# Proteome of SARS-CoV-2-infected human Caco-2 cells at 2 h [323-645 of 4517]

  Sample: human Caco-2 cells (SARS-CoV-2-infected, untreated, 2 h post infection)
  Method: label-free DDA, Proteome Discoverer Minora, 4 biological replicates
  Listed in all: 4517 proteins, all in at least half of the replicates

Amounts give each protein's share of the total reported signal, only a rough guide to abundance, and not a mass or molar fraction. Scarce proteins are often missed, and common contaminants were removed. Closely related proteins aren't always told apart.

323. DPYSL2 (Dihydropyrimidinase-related protein 2) [Q16555]; 0.061%
324. DLD (Dihydrolipoyl dehydrogenase, mitochondrial) [P09622]; 0.061%
325. PSMD1 (26S proteasome non-ATPase regulatory subunit 1) [Q99460]; 0.06%
326. PCBP1 (Poly(rC)-binding protein 1) [Q15365]; 0.06%
327. PSMD11 (26S proteasome non-ATPase regulatory subunit 11) [O00231]; 0.06%
328. PEBP1 (Phosphatidylethanolamine-binding protein 1) [P30086]; 0.06%
329. ACTN1 (Alpha-actinin-1) [P12814]; 0.059%
330. OAT (Ornithine aminotransferase, mitochondrial) [P04181]; 0.059%
331. PUF60 (Poly(U)-binding-splicing factor PUF60) [Q9UHX1]; 0.059%
332. TJP1 (Tight junction protein 1) [Q07157]; 0.059%
333. COPB2 (Coatomer subunit beta') [P35606]; 0.059%
334. GSS (Glutathione synthetase) [P48637]; 0.058%
335. HNRNPAB (Heterogeneous nuclear ribonucleoprotein A/B) [Q99729]; 0.058%
336. VPS35 (Vacuolar protein sorting-associated protein 35) [Q96QK1]; 0.058%
337. DLST (Dihydrolipoyllysine-residue succinyltransferase component of 2-oxoglutarate dehydrogenase complex, mitochondrial) [P36957]; 0.058%
338. S100A10 (Protein S100-A10) [P60903]; 0.058%
339. TFAM (Transcription factor A, mitochondrial) [Q00059]; 0.058%
340. RUVBL2 (RuvB-like 2) [Q9Y230]; 0.057%
341. RPS5 (Small ribosomal subunit protein uS7) [P46782]; 0.057%
342. SEPTIN9 (Septin-9) [Q9UHD8]; 0.057%
343. COPB1 (Coatomer subunit beta) [P53618]; 0.057%
344. FARSB (Phenylalanine--tRNA ligase beta subunit) [Q9NSD9]; 0.057%
345. ERP29 (Endoplasmic reticulum resident protein 29) [P30040]; 0.057%
346. NPEPPS (Puromycin-sensitive aminopeptidase) [P55786]; 0.056%
347. PNPO (Pyridoxine-5'-phosphate oxidase) [Q9NVS9]; 0.056%
348. RPL21 (Large ribosomal subunit protein eL21) [P46778]; 0.056%
349. GLO1 (Lactoylglutathione lyase) [Q04760]; 0.056%
350. ABCE1 (ATP-binding cassette sub-family E member 1) [P61221]; 0.055%
351. GARS1 (Glycine--tRNA ligase) [P41250]; 0.055%
352. ARCN1 (Coatomer subunit delta) [P48444]; 0.055%
353. EIF2S2 (Eukaryotic translation initiation factor 2 subunit 2) [P20042]; 0.055%
354. PSMC2 (26S proteasome regulatory subunit 7) [P35998]; 0.055%
355. TAGLN (Transgelin) [Q01995]; 0.055%
356. CTNND1 (Catenin delta-1) [O60716]; 0.055%
357. RPL34 (Large ribosomal subunit protein eL34) [P49207]; 0.055%
358. CAP1 (Adenylyl cyclase-associated protein 1) [Q01518]; 0.055%
359. PNPT1 (Polyribonucleotide nucleotidyltransferase 1, mitochondrial) [Q8TCS8]; 0.055%
360. G3BP1 (Ras GTPase-activating protein-binding protein 1) [Q13283]; 0.055%
361. SSRP1 (FACT complex subunit SSRP1) [Q08945]; 0.055%
362. SUB1 (Activated RNA polymerase II transcriptional coactivator p15) [P53999]; 0.054%
363. ME1 (NADP-dependent malic enzyme) [P48163]; 0.054%
364. ALDH7A1 (Alpha-aminoadipic semialdehyde dehydrogenase) [P49419]; 0.054%
365. PRDX5 (Peroxiredoxin-5, mitochondrial) [P30044]; 0.054%
366. FBL (rRNA 2'-O-methyltransferase fibrillarin) [P22087]; 0.054%
367. RPL35A (Large ribosomal subunit protein eL33) [P18077]; 0.054%
368. MYH10 (Myosin-10) [P35580]; 0.054%
369. SLC2A1 (Solute carrier family 2, facilitated glucose transporter member 1) [P11166]; 0.054%
370. NME1 (Nucleoside diphosphate kinase A) [P15531]; 0.054%
371. NOP2 (28S rRNA (cytosine(4447)-C(5))-methyltransferase) [P46087]; 0.054%
372. PSMC4 (26S proteasome regulatory subunit 6B) [P43686]; 0.054%
373. SF3B2 (Splicing factor 3B subunit 2) [Q13435]; 0.054%
374. PRMT1 (Protein arginine N-methyltransferase 1) [Q99873]; 0.054%
375. TCOF1 (Treacle protein) [Q13428]; 0.054%
376. RTCB (RNA-splicing ligase RtcB homolog) [Q9Y3I0]; 0.053%
377. RUVBL1 (RuvB-like 1) [Q9Y265]; 0.053%
378. LMNB2 (Lamin-B2) [Q03252]; 0.053%
379. PARP1 (Poly [ADP-ribose] polymerase 1) [P09874]; 0.053%
380. HNRNPR (Heterogeneous nuclear ribonucleoprotein R) [O43390]; 0.053%
381. PKP2 (Plakophilin-2) [Q99959]; 0.052%
382. RPL23 (Large ribosomal subunit protein uL14) [P62829]; 0.052%
383. SUCLG1 (Succinate--CoA ligase [ADP/GDP-forming] subunit alpha, mitochondrial) [P53597]; 0.052%
384. PSMA1 (Proteasome subunit alpha type-1) [P25786]; 0.052%
385. ACAT2 (Acetyl-CoA acetyltransferase, cytosolic) [Q9BWD1]; 0.052%
386. MARCKS (Myristoylated alanine-rich C-kinase substrate) [P29966]; 0.052%
387. CDK1 (Cyclin-dependent kinase 1) [P06493]; 0.052%
388. FH (Fumarate hydratase, mitochondrial) [P07954]; 0.052%
389. TPR (Nucleoprotein TPR) [P12270]; 0.051%
390. CLUH (Clustered mitochondria protein homolog) [O75153]; 0.051%
391. CALM3 (Calmodulin-3) [P0DP25]; 0.051%
392. COPG1 (Coatomer subunit gamma-1) [Q9Y678]; 0.051%
393. APRT (Adenine phosphoribosyltransferase) [P07741]; 0.051%
394. UQCRC1 (Cytochrome b-c1 complex subunit 1, mitochondrial) [P31930]; 0.051%
395. NOLC1 (Nucleolar and coiled-body phosphoprotein 1) [Q14978]; 0.051%
396. ANP32B (Acidic leucine-rich nuclear phosphoprotein 32 family member B) [Q92688]; 0.05%
397. PRDX4 (Peroxiredoxin-4) [Q13162]; 0.05%
398. UQCRC2 (Cytochrome b-c1 complex subunit 2, mitochondrial) [P22695]; 0.05%
399. ANXA6 (Annexin A6) [P08133]; 0.05%
400. KARS1 (Lysine--tRNA ligase) [Q15046]; 0.05%
401. RNH1 (Ribonuclease inhibitor) [P13489]; 0.05%
402. IARS1 (Isoleucine--tRNA ligase, cytoplasmic) [P41252]; 0.05%
403. RPL32 (Large ribosomal subunit protein eL32) [P62910]; 0.05%
404. MYL6 (Myosin light polypeptide 6) [P60660]; 0.05%
405. TOMM34 (Mitochondrial import receptor subunit TOM34) [Q15785]; 0.049%
406. GSTO1 (Glutathione S-transferase omega-1) [P78417]; 0.049%
407. SMC2 (Structural maintenance of chromosomes protein 2) [O95347]; 0.049%
408. SUPT16H (FACT complex subunit SPT16) [Q9Y5B9]; 0.049%
409. DLAT (Dihydrolipoyllysine-residue acetyltransferase component of pyruvate dehydrogenase complex, mitochondrial) [P10515]; 0.049%
410. RPS26 (Small ribosomal subunit protein eS26) [P62854]; 0.049%
411. SLC25A5 (ADP/ATP translocase 2) [P05141]; 0.049%
412. RTN4 (Reticulon-4) [Q9NQC3]; 0.049%
413. RPL29 (Large ribosomal subunit protein eL29) [P47914]; 0.049%
414. HNRNPA0 (Heterogeneous nuclear ribonucleoprotein A0) [Q13151]; 0.048%
415. SNRPA1 (U2 small nuclear ribonucleoprotein A') [P09661]; 0.048%
416. RSL1D1 (Ribosomal L1 domain-containing protein 1) [O76021]; 0.048%
417. UGGT1 (UDP-glucose:glycoprotein glucosyltransferase 1) [Q9NYU2]; 0.048%
418. PCK2 (Phosphoenolpyruvate carboxykinase [GTP], mitochondrial) [Q16822]; 0.048%
419. SLIRP (SRA stem-loop-interacting RNA-binding protein, mitochondrial) [Q9GZT3]; 0.048%
420. STOML2 (Stomatin-like protein 2, mitochondrial) [Q9UJZ1]; 0.048%
421. MOGS (Mannosyl-oligosaccharide glucosidase) [Q13724]; 0.047%
422. CHORDC1 (Cysteine and histidine-rich domain-containing protein 1) [Q9UHD1]; 0.047%
423. ARF4 (ADP-ribosylation factor 4) [P18085]; 0.047%
424. HNRNPH1 (Heterogeneous nuclear ribonucleoprotein H) [P31943]; 0.047%
425. HDGF (Hepatoma-derived growth factor) [P51858]; 0.047%
426. PFKP (ATP-dependent 6-phosphofructokinase, platelet type) [Q01813]; 0.047%
427. RANGAP1 (Ran GTPase-activating protein 1) [P46060]; 0.047%
428. PDHA1 (Pyruvate dehydrogenase E1 component subunit alpha, somatic form, mitochondrial) [P08559]; 0.047%
429. IPO7 (Importin-7) [O95373]; 0.047%
430. CPNE1 (Copine-1) [Q99829]; 0.046%
431. RDX (Radixin) [P35241]; 0.046%
432. RPL22 (Large ribosomal subunit protein eL22) [P35268]; 0.046%
433. FEN1 (Flap endonuclease 1) [P39748]; 0.046%
434. HSD17B4 (Peroxisomal multifunctional enzyme type 2) [P51659]; 0.046%
435. IGF2BP3 (Insulin-like growth factor 2 mRNA-binding protein 3) [O00425]; 0.046%
436. TBCA (Tubulin-specific chaperone A) [O75347]; 0.046%
437. PSMA6 (Proteasome subunit alpha type-6) [P60900]; 0.046%
438. ATP5PD (ATP synthase peripheral stalk subunit d, mitochondrial) [O75947]; 0.046%
439. UBE2N (Ubiquitin-conjugating enzyme E2 N) [P61088]; 0.046%
440. ANXA11 (Annexin A11) [P50995]; 0.046%
441. PSMA4 (Proteasome subunit alpha type-4) [P25789]; 0.045%
442. ALDOC (Fructose-bisphosphate aldolase C) [P09972]; 0.045%
443. GNA13 (Guanine nucleotide-binding protein subunit alpha-13) [Q14344]; 0.045%
444. SMC1A (Structural maintenance of chromosomes protein 1A) [Q14683]; 0.045%
445. FUBP1 (Far upstream element-binding protein 1) [Q96AE4]; 0.045%
446. PSMC6 (26S proteasome regulatory subunit 10B) [P62333]; 0.045%
447. PDLIM1 (PDZ and LIM domain protein 1) [O00151]; 0.045%
448. DDX6 (Probable ATP-dependent RNA helicase DDX6) [P26196]; 0.045%
449. ATP6V1A (V-type proton ATPase catalytic subunit A) [P38606]; 0.045%
450. FUS (RNA-binding protein FUS) [P35637]; 0.044%
451. PGD (6-phosphogluconate dehydrogenase, decarboxylating) [P52209]; 0.044%
452. HKDC1 (Hexokinase HKDC1) [Q2TB90]; 0.044%
453. APEX1 (DNA repair nuclease/redox regulator APEX1) [P27695]; 0.044%
454. CACYBP (Calcyclin-binding protein) [Q9HB71]; 0.044%
455. EPPK1 (Epiplakin) [P58107]; 0.044%
456. SUCLG2 (Succinate--CoA ligase [GDP-forming] subunit beta, mitochondrial) [Q96I99]; 0.044%
457. PSMC1 (26S proteasome regulatory subunit 4) [P62191]; 0.044%
458. DDX46 (Probable ATP-dependent RNA helicase DDX46) [Q7L014]; 0.044%
459. ACAA2 (3-ketoacyl-CoA thiolase, mitochondrial) [P42765]; 0.044%
460. EIF3C (Eukaryotic translation initiation factor 3 subunit C) [Q99613]; 0.044%
461. LIMA1 (LIM domain and actin-binding protein 1) [Q9UHB6]; 0.043%
462. PSMD3 (26S proteasome non-ATPase regulatory subunit 3) [O43242]; 0.043%
463. EIF4B (Eukaryotic translation initiation factor 4B) [P23588]; 0.043%
464. EIF5 (Eukaryotic translation initiation factor 5) [P55010]; 0.043%
465. PSMA3 (Proteasome subunit alpha type-3) [P25788]; 0.043%
466. SNRPD2 (Small nuclear ribonucleoprotein Sm D2) [P62316]; 0.043%
467. NOP58 (Nucleolar protein 58) [Q9Y2X3]; 0.043%
468. PTGES3 (Prostaglandin E synthase 3) [Q15185]; 0.042%
469. UBE2V1 (Ubiquitin-conjugating enzyme E2 variant 1) [Q13404]; 0.042%
470. ESD (S-formylglutathione hydrolase) [P10768]; 0.042%
471. NAMPT (Nicotinamide phosphoribosyltransferase) [P43490]; 0.042%
472. PAFAH1B1 (Platelet-activating factor acetylhydrolase IB subunit beta) [P43034]; 0.042%
473. HNRNPH3 (Heterogeneous nuclear ribonucleoprotein H3) [P31942]; 0.042%
474. NAP1L1 (Nucleosome assembly protein 1-like 1) [P55209]; 0.042%
475. NSUN2 (RNA cytosine C(5)-methyltransferase NSUN2) [Q08J23]; 0.042%
476. DIAPH1 (Protein diaphanous homolog 1) [O60610]; 0.042%
477. PRPF19 (Pre-mRNA-processing factor 19) [Q9UMS4]; 0.042%
478. RPA1 (Replication protein A 70 kDa DNA-binding subunit) [P27694]; 0.042%
479. PSMB1 (Proteasome subunit beta type-1) [P20618]; 0.042%
480. BUB3 (Mitotic checkpoint protein BUB3) [O43684]; 0.041%
481. RPL38 (Large ribosomal subunit protein eL38) [P63173]; 0.041%
482. STAT1 (Signal transducer and activator of transcription 1-alpha/beta) [P42224]; 0.041%
483. ARF3 (ADP-ribosylation factor 3) [P61204]; 0.041%
484. CGN (Cingulin) [Q9P2M7]; 0.041%
485. PSMD13 (26S proteasome non-ATPase regulatory subunit 13) [Q9UNM6]; 0.041%
486. EIF3E (Eukaryotic translation initiation factor 3 subunit E) [P60228]; 0.041%
487. MDN1 (Midasin) [Q9NU22]; 0.041%
488. GLS (Glutaminase kidney isoform, mitochondrial) [O94925]; 0.041%
489. SLC2A3 (Solute carrier family 2, facilitated glucose transporter member 3) [P11169]; 0.041%
490. CYB5B (Cytochrome b5 type B) [O43169]; 0.041%
491. MCM5 (DNA replication licensing factor MCM5) [P33992]; 0.041%
492. PSME2 (Proteasome activator complex subunit 2) [Q9UL46]; 0.041%
493. SMC4 (Structural maintenance of chromosomes protein 4) [Q9NTJ3]; 0.041%
494. MYO1D (Unconventional myosin-Id) [O94832]; 0.041%
495. MARS1 (Methionine--tRNA ligase, cytoplasmic) [P56192]; 0.041%
496. PDCD6IP (Programmed cell death 6-interacting protein) [Q8WUM4]; 0.04%
497. UPF1 (Regulator of nonsense transcripts 1) [Q92900]; 0.04%
498. LAP3 (Cytosol aminopeptidase) [P28838]; 0.04%
499. YBX1 (Y-box-binding protein 1) [P67809]; 0.04%
500. CSTB (Cystatin-B) [P04080]; 0.04%
501. HSDL2 (Hydroxysteroid dehydrogenase-like protein 2) [Q6YN16]; 0.04%
502. VARS1 (Valine--tRNA ligase) [P26640]; 0.04%
503. ERO1A (ERO1-like protein alpha) [Q96HE7]; 0.04%
504. PSMA5 (Proteasome subunit alpha type-5) [P28066]; 0.04%
505. EIF3J (Eukaryotic translation initiation factor 3 subunit J) [O75822]; 0.04%
506. RPLP1 (Large ribosomal subunit protein P1) [P05386]; 0.04%
507. NCAPD2 (Condensin complex subunit 1) [Q15021]; 0.04%
508. TOMM70 (Mitochondrial import receptor subunit TOM70) [O94826]; 0.04%
509. ATP5F1C (ATP synthase F(1) complex subunit gamma, mitochondrial) [P36542]; 0.039%
510. LMO7 (LIM domain only protein 7) [Q8WWI1]; 0.039%
511. LARS1 (Leucine--tRNA ligase, cytoplasmic) [Q9P2J5]; 0.039%
512. EIF3L (Eukaryotic translation initiation factor 3 subunit L) [Q9Y262]; 0.039%
513. H1-0 (Histone H1.0) [P07305]; 0.039%
514. CSDE1 (Cold shock domain-containing protein E1) [O75534]; 0.039%
515. ARPC2 (Actin-related protein 2/3 complex subunit 2) [O15144]; 0.039%
516. HMGB2 (High mobility group protein B2) [P26583]; 0.039%
517. DBI (Acyl-CoA-binding protein) [P07108]; 0.039%
518. NARS1 (Asparagine--tRNA ligase, cytoplasmic) [O43776]; 0.039%
519. ALYREF (THO complex subunit 4) [Q86V81]; 0.039%
520. AK2 (Adenylate kinase 2, mitochondrial) [P54819]; 0.039%
521. PSMC3 (26S proteasome regulatory subunit 6A) [P17980]; 0.039%
522. NACA (Nascent polypeptide-associated complex subunit alpha) [Q13765]; 0.039%
523. SMC3 (Structural maintenance of chromosomes protein 3) [Q9UQE7]; 0.039%
524. RAD50 (DNA repair protein RAD50) [Q92878]; 0.039%
525. USP5 (Ubiquitin carboxyl-terminal hydrolase 5) [P45974]; 0.039%
526. EIF5B (Eukaryotic translation initiation factor 5B) [O60841]; 0.039%
527. TOP2A (DNA topoisomerase 2-alpha) [P11388]; 0.038%
528. CORO1B (Coronin-1B) [Q9BR76]; 0.038%
529. SNRPD3 (Small nuclear ribonucleoprotein Sm D3) [P62318]; 0.038%
530. TUBA4A (Tubulin alpha-4A chain) [P68366]; 0.038%
531. ADK (Adenosine kinase) [P55263]; 0.038%
532. GTF2I (General transcription factor II-I) [P78347]; 0.038%
533. AFG3L2 (Mitochondrial inner membrane m-AAA protease component AFG3L2) [Q9Y4W6]; 0.038%
534. DNM1L (Dynamin-1-like protein) [O00429]; 0.038%
535. RPL30 (Large ribosomal subunit protein eL30) [P62888]; 0.038%
536. MSH2 (DNA mismatch repair protein Msh2) [P43246]; 0.038%
537. AHSA1 (Activator of 90 kDa heat shock protein ATPase homolog 1) [O95433]; 0.038%
538. RPL28 (Large ribosomal subunit protein eL28) [P46779]; 0.038%
539. PDHB (Pyruvate dehydrogenase E1 component subunit beta, mitochondrial) [P11177]; 0.038%
540. DPP3 (Dipeptidyl peptidase 3) [Q9NY33]; 0.037%
541. UBA2 (SUMO-activating enzyme subunit 2) [Q9UBT2]; 0.037%
542. RBM14 (RNA-binding protein 14) [Q96PK6]; 0.037%
543. RANBP2 (E3 SUMO-protein ligase RanBP2) [P49792]; 0.037%
544. USP14 (Ubiquitin carboxyl-terminal hydrolase 14) [P54578]; 0.036%
545. LAMB1 (Laminin subunit beta-1) [P07942]; 0.036%
546. GTPBP4 (GTP-binding protein 4) [Q9BZE4]; 0.036%
547. EEA1 (Early endosome antigen 1) [Q15075]; 0.036%
548. GLRX3 (Glutaredoxin-3) [O76003]; 0.036%
549. UBE2L3 (Ubiquitin-conjugating enzyme E2 L3) [P68036]; 0.036%
550. DHCR7 (7-dehydrocholesterol reductase) [Q9UBM7]; 0.036%
551. FUBP3 (Far upstream element-binding protein 3) [Q96I24]; 0.036%
552. HDLBP (Vigilin) [Q00341]; 0.036%
553. SFXN1 (Sideroflexin-1) [Q9H9B4]; 0.036%
554. QARS1 (Glutamine--tRNA ligase) [P47897]; 0.036%
555. LONP1 (Lon protease homolog, mitochondrial) [P36776]; 0.036%
556. PSMC5 (26S proteasome regulatory subunit 8) [P62195]; 0.035%
557. ARHGDIA (Rho GDP-dissociation inhibitor 1) [P52565]; 0.035%
558. SF3A1 (Splicing factor 3A subunit 1) [Q15459]; 0.035%
559. PDLIM5 (PDZ and LIM domain protein 5) [Q96HC4]; 0.035%
560. PCYOX1 (Prenylcysteine oxidase 1) [Q9UHG3]; 0.035%
561. NUDC (Nuclear migration protein nudC) [Q9Y266]; 0.035%
562. POR (NADPH--cytochrome P450 reductase) [P16435]; 0.035%
563. TMPO (Lamina-associated polypeptide 2, isoform alpha) [P42166]; 0.035%
564. SUCLA2 (Succinate--CoA ligase [ADP-forming] subunit beta, mitochondrial) [Q9P2R7]; 0.035%
565. MAP4 (Microtubule-associated protein 4) [P27816]; 0.035%
566. MRPL12 (Large ribosomal subunit protein bL12m) [P52815]; 0.035%
567. SRRT (Serrate RNA effector molecule homolog) [Q9BXP5]; 0.035%
568. VAPA (Vesicle-associated membrane protein-associated protein A) [Q9P0L0]; 0.035%
569. ACTR3 (Actin-related protein 3) [P61158]; 0.035%
570. MAT2A (S-adenosylmethionine synthase isoform type-2) [P31153]; 0.035%
571. GLOD4 (Glyoxalase domain-containing protein 4) [Q9HC38]; 0.035%
572. STAU1 (Double-stranded RNA-binding protein Staufen homolog 1) [O95793]; 0.035%
573. RPS28 (Small ribosomal subunit protein eS28) [P62857]; 0.035%
574. PAK1IP1 (p21-activated protein kinase-interacting protein 1) [Q9NWT1]; 0.034%
575. PDZK1 (Na(+)/H(+) exchange regulatory cofactor NHE-RF3) [Q5T2W1]; 0.034%
576. CCAR1 (Cell division cycle and apoptosis regulator protein 1) [Q8IX12]; 0.034%
577. SNRPB (Small nuclear ribonucleoprotein-associated proteins B and B') [P14678]; 0.034%
578. LTA4H (Leukotriene A-4 hydrolase) [P09960]; 0.034%
579. PLS3 (Plastin-3) [P13797]; 0.034%
580. CYB5R3 (NADH-cytochrome b5 reductase 3) [P00387]; 0.034%
581. ERP44 (Endoplasmic reticulum resident protein 44) [Q9BS26]; 0.034%
582. HSD17B10 (3-hydroxyacyl-CoA dehydrogenase type-2) [Q99714]; 0.034%
583. ALDH1B1 (Aldehyde dehydrogenase X, mitochondrial) [P30837]; 0.034%
584. PRPF6 (Pre-mRNA-processing factor 6) [O94906]; 0.033%
585. ELAVL1 (ELAV-like protein 1) [Q15717]; 0.033%
586. CKAP4 (Cytoskeleton-associated protein 4) [Q07065]; 0.033%
587. ACO1 (Cytoplasmic aconitate hydratase) [P21399]; 0.033%
588. KHDRBS1 (KH domain-containing, RNA-binding, signal transduction-associated protein 1) [Q07666]; 0.033%
589. ANXA1 (Annexin A1) [P04083]; 0.033%
590. LARP1 (La-related protein 1) [Q6PKG0]; 0.033%
591. ANP32A (Acidic leucine-rich nuclear phosphoprotein 32 family member A) [P39687]; 0.033%
592. BIN1 (Myc box-dependent-interacting protein 1) [O00499]; 0.032%
593. PSMD6 (26S proteasome non-ATPase regulatory subunit 6) [Q15008]; 0.032%
594. DDX18 (ATP-dependent RNA helicase DDX18) [Q9NVP1]; 0.032%
595. PAK2 (Serine/threonine-protein kinase PAK 2) [Q13177]; 0.032%
596. PSMD12 (26S proteasome non-ATPase regulatory subunit 12) [O00232]; 0.032%
597. PSME3 (Proteasome activator complex subunit 3) [P61289]; 0.032%
598. UMPS (Uridine 5'-monophosphate synthase) [P11172]; 0.032%
599. HMGCS1 (Hydroxymethylglutaryl-CoA synthase, cytoplasmic) [Q01581]; 0.032%
600. CTSB (Cathepsin B) [P07858]; 0.032%
601. ACP1 (Low molecular weight phosphotyrosine protein phosphatase) [P24666]; 0.032%
602. CDC42 (Cell division control protein 42 homolog) [P60953]; 0.032%
603. ABCB1 (ATP-dependent translocase ABCB1) [P08183]; 0.032%
604. STT3A (Dolichyl-diphosphooligosaccharide--protein glycosyltransferase subunit STT3A) [P46977]; 0.032%
605. COX5A (Cytochrome c oxidase subunit 5A, mitochondrial) [P20674]; 0.032%
606. COX4I1 (Cytochrome c oxidase subunit 4 isoform 1, mitochondrial) [P13073]; 0.032%
607. PCBD1 (Pterin-4-alpha-carbinolamine dehydratase) [P61457]; 0.032%
608. CSNK2A1 (Casein kinase II subunit alpha) [P68400]; 0.031%
609. AIMP1 (Aminoacyl tRNA synthase complex-interacting multifunctional protein 1) [Q12904]; 0.031%
610. MSH6 (DNA mismatch repair protein Msh6) [P52701]; 0.031%
611. AK4 (Adenylate kinase 4, mitochondrial) [P27144]; 0.031%
612. PLIN3 (Perilipin-3) [O60664]; 0.031%
613. TMED10 (Transmembrane emp24 domain-containing protein 10) [P49755]; 0.031%
614. NAA15 (N-alpha-acetyltransferase 15, NatA auxiliary subunit) [Q9BXJ9]; 0.031%
615. TCERG1 (Transcription elongation regulator 1) [O14776]; 0.031%
616. SLC25A6 (ADP/ATP translocase 3) [P12236]; 0.031%
617. ACSL3 (Fatty acid CoA ligase Acsl3) [O95573]; 0.031%
618. LMAN2 (Vesicular integral-membrane protein VIP36) [Q12907]; 0.031%
619. ACADVL (Very long-chain specific acyl-CoA dehydrogenase, mitochondrial) [P49748]; 0.031%
620. SEPTIN2 (Septin-2) [Q15019]; 0.031%
621. PGAM5 (Serine/threonine-protein phosphatase PGAM5, mitochondrial) [Q96HS1]; 0.031%
622. PPM1G (Protein phosphatase 1G) [O15355]; 0.031%
623. KIF5B (Kinesin-1 heavy chain) [P33176]; 0.031%
624. COX5B (Cytochrome c oxidase subunit 5B, mitochondrial) [P10606]; 0.031%
625. DDX27 (Probable ATP-dependent RNA helicase DDX27) [Q96GQ7]; 0.03%
626. SLC25A13 (Electrogenic aspartate/glutamate antiporter SLC25A13, mitochondrial) [Q9UJS0]; 0.03%
627. MYOF (Myoferlin) [Q9NZM1]; 0.03%
628. ETF1 (Eukaryotic peptide chain release factor subunit 1) [P62495]; 0.03%
629. AIFM1 (Apoptosis-inducing factor 1, mitochondrial) [O95831]; 0.03%
630. CTPS1 (CTP synthase 1) [P17812]; 0.03%
631. GSR (Glutathione reductase, mitochondrial) [P00390]; 0.03%
632. RRM2 (Ribonucleoside-diphosphate reductase subunit M2) [P31350]; 0.03%
633. CDH1 (Cadherin-1) [P12830]; 0.03%
634. HM13 (Signal peptide peptidase) [Q8TCT9]; 0.03%
635. EPB41L1 (Band 4.1-like protein 1) [Q9H4G0]; 0.03%
636. SSBP1 (Single-stranded DNA-binding protein, mitochondrial) [Q04837]; 0.03%
637. SRSF7 (Serine/arginine-rich splicing factor 7) [Q16629]; 0.03%
638. LGALS2 (Galectin-2) [P05162]; 0.03%
639. PGRMC1 (Membrane-associated progesterone receptor component 1) [O00264]; 0.03%
640. CBR1 (Carbonyl reductase [NADPH] 1) [P16152]; 0.029%
641. NSFL1C (NSFL1 cofactor p47) [Q9UNZ2]; 0.029%
642. CCAR2 (Cell cycle and apoptosis regulator protein 2) [Q8N163]; 0.029%
643. ALDH6A1 (Methylmalonate-semialdehyde/malonate-semialdehyde dehydrogenase [acylating], mitochondrial) [Q02252]; 0.029%
644. RPRD1B (Regulation of nuclear pre-mRNA domain-containing protein 1B) [Q9NQG5]; 0.029%
645. ESYT1 (Extended synaptotagmin-1) [Q9BSJ8]; 0.029%